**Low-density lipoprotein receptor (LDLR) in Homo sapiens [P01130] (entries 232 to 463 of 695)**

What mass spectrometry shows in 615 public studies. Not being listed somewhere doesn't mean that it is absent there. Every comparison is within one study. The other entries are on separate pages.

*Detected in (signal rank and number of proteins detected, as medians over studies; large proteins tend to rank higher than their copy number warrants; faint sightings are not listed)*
MOLM-13 cells [rank 3500 of 7600 (2 studies, 3200 to 3700)]
MDA-MB-231-LM2 cells [rank 3000 of 5600 (1 study)]
H441 cells [rank 3500 of 7600 (3 studies, 1700 to 5200)]
Hep3B2.1-7 cells [rank 3300 of 6600 (1 study)]
U937 cells [rank 3400 of 7300 (1 study)]
HFFF-TERT fibroblasts (Homo sapiens with Human betaherpesvirus 5) [rank 3400 of 7000 (2 studies, 2200 to 4500)]
iPSC-derived cardiomyocytes [rank 3200 of 6400 (4 studies, 2700 to 6100)]
SW620 cells [rank 3600 of 7900 (1 study)]
PANC-1 cells [rank 3500 of 7200 (4 studies, 2500 to 4400)]
Huh7 cells (Homo sapiens with SARS coronavirus) [rank 3300 of 6500 (1 study)]
U251 cells [rank 3000 of 5400 (3 studies, 1300 to 3700)]
induced neurons [rank 3400 of 6900 (4 studies, 2200 to 5200)]
HT-29 cells [rank 3800 of 8300 (4 studies, 2500 to 4600)]
A549-ACE2 cells [rank 3200 of 6000 (2 studies, 2100 to 4300)]
MCF7 cells [rank 3500 of 7000 (12 studies, middle half 3200 to 4400)]
cardiac organoids [rank 2900 of 5000 (2 studies, 1900 to 4000)]
BJ-5ta cells [rank 3300 of 6400 (1 study)]
iPSC-derived neuronal cells [rank 3700 of 7600 (1 study)]
glioblastoma cells [rank 3600 of 7200 (3 studies, 2200 to 4600)]
OV81.2 cells [rank 3600 of 7200 (1 study)]
DKFZ-BT66 cells [rank 3200 of 5700 (1 study)]
Capan-2 cells [rank 3000 of 4900 (1 study)]
HEK293T cells [rank 3900 of 8600 (5 studies, 3500 to 5800)]
cancer-associated fibroblasts [rank 3500 of 6700 (2 studies, 3000 to 3900)]
iPSC-derived neural cells [rank 3900 of 8300 (1 study)]
cultured cancer cells [rank 3900 of 8300 (1 study)]
SW480 cells [rank 3600 of 6900 (7 studies, 2500 to 5400)]
SaOS-2 cells [rank 3600 of 7000 (1 study)]
liver sinusoidal endothelial cells [rank 3600 of 6800 (1 study)]
diffuse intrinsic pontine glioma cells [rank 2800 of 4100 (1 study)]
BT-474 cells [rank 3200 of 5600 (3 studies, 2400 to 3600)]
MDA-MB-468 cells [rank 3300 of 5600 (3 studies, 1300 to 3900)]
LNCaP cells [rank 3500 of 6400 (2 studies, 2400 to 4600)]
HUVEC-CS cells [rank 3400 of 5900 (1 study)]
HCCLM3 cells [rank 3300 of 5800 (1 study)]
T24 cells [rank 3900 of 7700 (2 studies, 2400 to 5400)]
pancreatic stroma [rank 3200 of 5300 (1 study)]
Huh1 cells [rank 3400 of 5900 (2 studies, 2300 to 4500)]
CD4+ CAR-T cells [rank 3200 of 5100 (1 study)]
pluripotent stem cells [rank 3400 of 5600 (1 study)]
Huh7 cells (Homo sapiens with MERS coronavirus) [rank 3700 of 6900 (1 study)]
induced pluripotent stem cells [rank 4000 of 7900 (9 studies, middle half 3000 to 4500)]
Caco-2 cells [rank 3700 of 6800 (3 studies, 2700 to 4800)]
induced hepatocytes [rank 3500 of 5900 (1 study)]
MV4-11 cells [rank 3800 of 6700 (3 studies, 2400 to 5200)]
HPNE cells [rank 3300 of 4900 (1 study)]
cancer cell lines [rank 3800 of 6600 (1 study)]
HaCaT cells (Homo sapiens with Human alphaherpesvirus 1) [rank 3500 of 5800 (1 study)]
embryonic stem cells [rank 4400 of 9000 (3 studies, 3500 to 5400)]
liver endothelial cells [rank 4300 of 8400 (1 study)]
osteoblasts [rank 3900 of 7100 (1 study)]
fibroblasts (Homo sapiens with Human betaherpesvirus 5) [rank 3900 of 6900 (1 study)]
exocrine pancreas parenchyma [rank 3600 of 5900 (1 study)]
giant cell tumor of bone cells [rank 4000 of 7000 (1 study)]
pancreas [rank 3800 of 6400 (1 study)]
MD55A3 cells [rank 4100 of 7700 (1 study)]
mesangial cells [rank 3900 of 6800 (1 study)]
pancreatic islets [rank 3200 of 4700 (1 study)]
cerebral organoids [rank 3800 of 6500 (2 studies, 3600 to 4100)]
LS180 cells [rank 5000 of 11000 (1 study)]
choroid plexus organoids [rank 3800 of 6300 (1 study)]
SK-MEL-2 cells [rank 3900 of 6600 (1 study)]
SUM159PT cells [rank 3700 of 6000 (2 studies, 3600 to 3800)]
pericytes [rank 3900 of 6500 (1 study)]
SH-SY5Y cells [rank 4500 of 8900 (4 studies, 3700 to 5500)]
liver [rank 3600 of 5400 (4 studies, 2700 to 5400)]
ES-2 cells [rank 3400 of 4800 (1 study)]
hepatocytes [rank 3500 of 5200 (1 study)]
patient-derived tumoroids [rank 3900 of 6600 (1 study)]
Caco-2 cells (Homo sapiens with Severe acute respiratory syndrome coronavirus 2) [rank 3700 of 5900 (2 studies, 2600 to 4800)]
Mast97 cells [rank 4500 of 8700 (1 study)]
HaCaT cells [rank 4500 of 8400 (3 studies, 3400 to 5700)]
OVSAHO cells [rank 3400 of 5000 (1 study)]
esophagus [rank 3800 of 6000 (1 study)]
A549 cells (Homo sapiens with Human adenovirus C serotype 5) [rank 3700 of 5600 (1 study)]
melanoma cells [rank 4300 of 7400 (1 study)]
cultured adipocytes [rank 3800 of 6000 (1 study)]
TIG-3 cells [rank 4100 of 6700 (1 study)]
GP2d cells [rank 4100 of 6700 (1 study)]
iPSC-derived neurons [rank 4300 of 7500 (4 studies, 2600 to 5000)]
MCF7 and T47D cells [rank 4400 of 7400 (1 study)]
SK-BR-3 cells [rank 3800 of 5600 (1 study)]
iPSC-derived dopaminergic neurons [rank 4800 of 8800 (1 study)]
NCI-H2030 cells [rank 4200 of 6200 (1 study)]
JJN-3 cells [rank 4900 of 8400 (1 study)]
KBM-7 cells [rank 4700 of 7500 (1 study)]
T-ALL cells [rank 4700 of 7500 (1 study)]
colon cancer cells [rank 4300 of 6100 (1 study)]
Flp-In T-REx 293 cells [rank 5000 of 8300 (1 study)]
iPSC-derived midbrain dopaminergic neurons [rank 4600 of 6800 (2 studies, 4400 to 4700)]
mammary xenograft tumor (Homo sapiens with Mus musculus) [rank 5000 of 8100 (1 study)]
22Rv1 cells [rank 4600 of 6700 (3 studies, 3000 to 4700)]
HEK293 cells [rank 5100 of 8100 (7 studies, 3800 to 6600)]
osteosarcoma cells [rank 4800 of 7100 (1 study)]
TEX cells [rank 4700 of 6800 (1 study)]
articular chondrocytes [rank 4900 of 7200 (1 study)]
MAST109 cells [rank 5500 of 8700 (1 study)]
lentoid bodies [rank 5500 of 8700 (1 study)]
lymphoma cell lines [rank 5700 of 9100 (1 study)]
T-REx-293 cells [rank 5700 of 8900 (1 study)]
SK-N-BE(2) cells [rank 5200 of 7600 (1 study)]
BT-20 cells [rank 5500 of 8100 (1 study)]
brain endothelial cells [rank 5800 of 8500 (1 study)]
OPM-2 cells [rank 5700 of 8100 (1 study)]

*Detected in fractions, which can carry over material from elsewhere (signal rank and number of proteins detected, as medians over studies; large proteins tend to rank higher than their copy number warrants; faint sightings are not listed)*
MIA PaCa-2 cells, cell surface [rank 35 of 1300 (1 study)]
HaCaT cells, cell surface [rank 35 of 1100 (1 study)]
PANC-1 cells, cell surface [rank 52 of 1400 (1 study)]
N/TERT keratinocytes, cell surface [rank 82 of 2800 (1 study)]
HBEC34-KT cells, culture medium [rank 71 of 1400 (1 study)]
fibroblasts, culture medium [rank 77 of 1300 (1 study)]
WI-26 fibroblasts, culture medium [rank 110 of 2000 (1 study)]
RKO cells, culture medium [rank 120 of 2200 (1 study)]
kidney organoids, cell surface [rank 49 of 350 (1 study)]
COLO 205 cells, culture medium [rank 130 of 2200 (1 study)]
MDA-MB-231 cells, extracellular vesicles [rank 120 of 1800 (3 studies, 100 to 430)]
HBEC3-KT cells, culture medium [rank 64 of 460 (1 study)]
colorectal cancer organoids, culture medium [rank 180 of 3700 (1 study)]
LN-308 cells, culture medium [rank 110 of 1100 (1 study)]
OVCAR-8 cells, cell surface [rank 130 of 1300 (1 study)]
pancreatic stellate cells, cell surface [rank 150 of 1800 (1 study)]
HFFF-TERT fibroblasts, cell surface [rank 160 of 1900 (2 studies, 62 to 260)]
SUIT-2 cells, culture medium [rank 160 of 1900 (1 study)]
AsPC-1 cells, culture medium [rank 140 of 1300 (1 study)]
SW1573 cells, culture medium [rank 120 of 970 (1 study)]
H1975 cells, culture medium [rank 120 of 920 (2 studies, 98 to 140)]
MIA PaCa-2 cells, culture medium [rank 200 of 2500 (3 studies, 54 to 420)]
MDA-MB-231 cells, culture medium [rank 220 of 2700 (3 studies, 150 to 550)]
HS-5 cells, culture medium [rank 190 of 1900 (1 study)]
H1703 cells, culture medium [rank 150 of 1100 (1 study)]
HT-29 cells, culture medium [rank 210 of 2200 (1 study)]
SK-MEL-147 cells, extracellular vesicles [rank 100 of 500 (1 study)]
hTERT-RPE1 cells, culture medium [rank 110 of 540 (1 study)]
LS1034 cells, culture medium [rank 370 of 5700 (1 study)]
HPDE cells, culture medium [rank 220 of 2000 (1 study)]
A549 cells, culture medium [rank 270 of 2900 (2 studies, 140 to 400)]
CD14+ monocytes, cell surface [rank 120 of 500 (1 study)]
keratinocytes, culture medium [rank 190 of 1400 (2 studies, 180 to 200)]
HNSCC cell lines, culture medium [rank 310 of 3000 (1 study)]
SW480 cells, culture medium [rank 350 of 3700 (2 studies, 320 to 380)]
HCC4006 cells, culture medium [rank 170 of 850 (1 study)]
Caco-2 cells, culture medium [rank 280 of 2200 (1 study)]
PANC-1 cells, culture medium [rank 240 of 1600 (3 studies, 37 to 410)]
B cells, cell surface (Homo sapiens with Human gammaherpesvirus 4) [rank 120 of 410 (1 study)]
pancreatic stellate cells, culture medium [rank 210 of 1100 (1 study)]
THP-1 cells, cell surface [rank 150 of 540 (1 study)]
HCC4011 cells, culture medium [rank 190 of 850 (1 study)]
glioblastoma cells, culture medium [rank 320 of 2400 (1 study)]
REH cells, cell surface [rank 310 of 2300 (1 study)]
iPSC-derived astrocytes, culture medium [rank 380 of 3100 (1 study)]
endometrial stromal cells, culture medium [rank 170 of 620 (1 study)]
MCF-7 cells, extracellular vesicles [rank 310 of 2000 (1 study)]
BJAB cells, cell surface [rank 220 of 940 (1 study)]
H2228 cells, culture medium [rank 260 of 1300 (1 study)]
MDA-MB-468 cells, culture medium [rank 360 of 2400 (1 study)]
myotubes, culture medium [rank 370 of 2500 (1 study)]
MRC-5 cells, membranes [rank 400 of 2800 (1 study)]
HF-TERT fibroblasts, cell surface (Homo sapiens with human cytomegalovirus) [rank 320 of 1700 (1 study)]
ASC52telo cells, extracellular vesicles [rank 480 of 3700 (1 study)]
A431 cells, culture medium [rank 270 of 1100 (1 study)]
HCT116 cells, culture medium [rank 400 of 2400 (2 studies, 190 to 610)]
pancreatic cancer cell lines, cell surface [rank 500 of 3600 (1 study)]
myoblasts, membranes [rank 470 of 3000 (1 study)]
Jurkat cells, extracellular vesicles [rank 520 of 3600 (1 study)]
COLO 205 cells, extracellular vesicles [rank 410 of 2100 (1 study)]
fibroblasts, organelles [rank 750 of 6700 (1 study)]
PNT2 cells, membranes [rank 520 of 3000 (1 study)]
HT-29 cells, extracellular vesicles [rank 460 of 2300 (1 study)]
HEK293T cells, lysosomes [rank 510 of 2700 (1 study)]
plasma cells, cell surface [rank 580 of 3500 (1 study)]
HaCaT cells, culture medium [rank 340 of 1200 (2 studies, 330 to 360)]
fibroblasts, organelles (Homo sapiens with Murine respirovirus) [rank 830 of 6700 (1 study)]
BxPC-3 cells, culture medium [rank 510 of 2600 (1 study)]
LNCaP cells, extracellular vesicles [rank 640 of 3800 (1 study)]
pancreatic ductal adenocarcinoma cells, secretome [rank 580 of 3100 (1 study)]
T128 cells, cell surface [rank 550 of 2800 (1 study)]
iPSC-derived cardiomyocytes, culture medium [rank 420 of 1500 (1 study)]
NCI-H2081 cells, culture medium [rank 420 of 1400 (1 study)]
pancreatic cancer cell lines, culture medium [rank 610 of 2900 (2 studies, 330 to 890)]
KM12L4a cells, culture medium [rank 600 of 2700 (1 study)]
ARH-77 cells, cell surface [rank 590 of 2500 (1 study)]
ARPE-19 cells, early endosomes [rank 610 of 2600 (1 study)]
TOM-1 cells, cell surface [rank 590 of 2300 (1 study)]
lung adenocarcinoma cell lines, membranes [rank 600 of 2200 (1 study)]
lung cancer cell lines, culture medium [rank 850 of 4100 (1 study)]
ARPE-19 cells, late endosomes [rank 650 of 2400 (1 study)]
colorectal cancer cell lines, culture medium [rank 850 of 4100 (1 study)]
IMR-90 cells, insoluble fraction [rank 1200 of 7300 (1 study)]
SEM cells, cell surface [rank 660 of 2400 (1 study)]
A549 cells, early endosomes (Homo sapiens with Influenza A virus) [rank 1200 of 7400 (1 study)]
K562 cells, lysosomal insoluble fraction [rank 850 of 3600 (1 study)]
MDA-MB-231 cells, membranes [rank 930 of 4300 (1 study)]
cancer-associated fibroblasts, culture medium [rank 950 of 4100 (1 study)]
MM.1S cells, cell surface [rank 800 of 2900 (1 study)]
AMO-1 cells, cell surface [rank 880 of 3300 (2 studies, 840 to 930)]
PC-3 cells, extracellular vesicles [rank 930 of 3600 (1 study)]
L363 cells, cell surface [rank 860 of 3000 (1 study)]
iPSC-derived astrocytes, extracellular vesicles (Homo sapiens with JC polyomavirus) [rank 960 of 3600 (1 study)]
bronchial epithelial cells, mucus [rank 1000 of 4000 (1 study)]
K562 cells, lysosomes [rank 1100 of 3700 (1 study)]
nasal epithelial cells, mucus [rank 1100 of 4000 (1 study)]
IMR-5 cells, plasma membrane [rank 1200 of 4500 (1 study)]
IMR-90 cells, soluble fraction [rank 1700 of 7100 (1 study)]
fibroblasts, nucleus [rank 1800 of 6600 (1 study)]
engineered vascular tissue, soluble extract [rank 2200 of 8100 (1 study)]

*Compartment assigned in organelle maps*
Golgi apparatus, including endosome and lysosome [HCC827 cells, MCF7 cells, NCI-H322 cells, U251 cells]

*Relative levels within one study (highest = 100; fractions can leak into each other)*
pleura cancer cell lines 100, pancreas cancer cell lines 68, biliary tract cancer cell lines 65, upper aerodigestive tract cancer cell lines 62, down to haematopoietic and lymphoid cancer cell lines 22
hCMEC/D3 cells plasma membrane 100, hCMEC/D3 cells crude membranes 78, HBMEC/ciB cells plasma membrane 37, HBMEC/ciB cells crude membranes 37
BT-549 cells 100, HCC1954 cells 56, HCC1569 cells 45, HCC1937 cells 43, down to MCF7 cells 33
SUM149PT cells 100, CAL-51 cells 71, HCC1143 cells 69, HCC1419 cells 65, down to T47D cells 35
BT-549 cells 100, MDA-MB-231 cells 79, HCC2157 cells 79, HCC1937 cells 65, down to SUM185PE cells 44
foreskin fibroblasts 100, induced pluripotent stem cells 45, embryoid bodies 36
REH cells cell surface 100, TOM-1 cells cell surface 45, SEM cells cell surface 29, EBV B lymphoblastoid cells cell surface 20, down to BV-173 cells cell surface 3
BE-13 cells 100, ALL-SIL cells 86, HPB-ALL cells 81, KARPAS-45 cells 77, down to LC4-1 cells 17
SU.86.86 cells 100, KYSE-270 cells 31, COR-L24 cells 30, TT cells 1
PNT2 cells membranes 100, Caco-2 cells membranes 22
iPSC-derived endothelial cells 100, HUVEC 19, induced pluripotent stem cells 10
fractions of trophectoderm stem cells: nanovesicles 100, whole 39, extracellular vesicles 35
CAL-33 cells 100, SK-N-AS cells 41, Jurkat cells 38, HEK293T cells 26
RPE1 cells 100, HCT116 cells 56, U2OS cells 52, HEK293T cells 19
Huh7 cells 100, HLF cells 52, SNU-387 cells 46, HLE cells 44, down to HuH-6 cells 21
LPS141 cells 100, NCI-H1975 cells 100, BLM cells 94, A431 cells 86, down to SK-MEL-147 cells 15
SW1990 cells 100, Panc 10.05 cells 79, PANC-1 cells 66, HPAC cells 62, down to MIA PaCa-2 cells 13
Huh7 cells 100, HLF cells 51, SNU-387 cells 45, HLE cells 44, down to Huh-6 cells 21
NCI-H1975 cells culture medium 100, NCI-H23 cells culture medium 35, NCI-H1437 cells culture medium 23
astrocytes 100, GIN31 cells 63, GIN8 cells 41, GIN28 cells 25
astrocytes membranes 100, GIN31 cells membranes 88, GIN8 cells membranes 57, GIN28 cells membranes 25
A2780 cells 100, ES-2 cells 48, NIH:OVCAR-3 cells 45, OVSAHO cells 45, down to IGROV1 cells 26
MDA-MB-231 cells 100, MCF10A cells 43, BT-549 cells 29
fractions of MDA-MB-231 cells: blebbisomes 100, motile vesicles 64, small extracellular vesicles 39, large extracellular vesicles 38

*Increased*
human A375 melanoma cells | auranofin vs untreated control | 1.6-fold (n=3)
human A375 melanoma cells | TYW2 knockout vs wild type | 2-fold (n=6)
human A375 melanoma cells | gemcitabine plus JNK-IN-8 vs gemcitabine alone | 1.8-fold (n=3)